**Rattus norvegicus Sbf2 LOC691036 protein**

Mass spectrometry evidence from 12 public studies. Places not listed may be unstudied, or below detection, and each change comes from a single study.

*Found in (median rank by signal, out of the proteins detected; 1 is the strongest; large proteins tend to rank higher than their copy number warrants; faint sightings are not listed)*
frontal cortex — #2300 of 6700 (1 study)
cortical neurons — #2800 of 4700 (1 study)
cultured neuronal cells — #3400 of 6300 (1 study)
spinal cord — #3700 of 6700 (2 studies, 3500 to 3900)
trigeminal ganglion — #3300 of 4800 (1 study)
hippocampus — #4500 of 8500 (2 studies, 3900 to 5100)
neurointermediate lobe of pituitary — #4100 of 7000 (1 study)
heart — #4500 of 6500 (2 studies, 4400 to 4600)

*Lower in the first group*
7-day myotubes vs undifferentiated myoblasts — membrane-enriched fraction of rat L6 myoblast cell line differentiated into myotubes — 1.5-fold (n=3)